parvin – GH23568p, Drosophila melanogaster [Q9VWD0]

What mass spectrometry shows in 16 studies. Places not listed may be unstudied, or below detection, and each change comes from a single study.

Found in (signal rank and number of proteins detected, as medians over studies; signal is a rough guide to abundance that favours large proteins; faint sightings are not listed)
- whole body; #810 of 4300 (2 studies, 540 to 1100)
- S2R+ cells; #960 of 4200 (1 study)
- female reproductive tract; #660 of 1700 (1 study)
- head; #1600 of 5300 (3 studies, 1300 to 2100)
- S2 cells (Drosophila melanogaster with Cricket paralysis virus); #900 of 1400 (1 study)
- S2 cells; #940 of 1400 (1 study)
- midgut; #1300 of 2400 (1 study)
- prepupa; #2800 of 6900 (1 study)
- larva; #3000 of 5100 (2 studies, 2600 to 3500)
- testis; #3200 of 5700 (1 study)

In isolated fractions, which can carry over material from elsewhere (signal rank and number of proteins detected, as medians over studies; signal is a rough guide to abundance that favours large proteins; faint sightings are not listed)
- S2 cells, lipid droplets; #610 of 4100 (1 study)
- L2-4 cells, chromatin; #660 of 3400 (1 study)
- L2-4 cells, soluble nuclear extract; #700 of 3800 (1 study)

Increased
- salm knockdown vs wild type, in indirect flight muscles of adult Drosophila melanogaster: 2.2× (n=2)

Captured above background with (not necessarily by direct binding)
- Golgi Mgat2-TurboID vs lacZ without TurboID, in NeutrAvidin pull-downs of biotinylated proteins from fat body of non-ablated Drosophila melanogaster larvae, sampled at the 6 h time point: quantified only in Golgi Mgat2-TurboID (n=3)
- dSTING-MiniTurbo pull-down vs EGFP control, in streptavidin pull-downs of biotinylated proteins from Drosophila S2 cells: 3.5× (n=6)

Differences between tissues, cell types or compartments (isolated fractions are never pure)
- jump muscle vs flight muscle, in Drosophila melanogaster: 1.7× higher (n=2)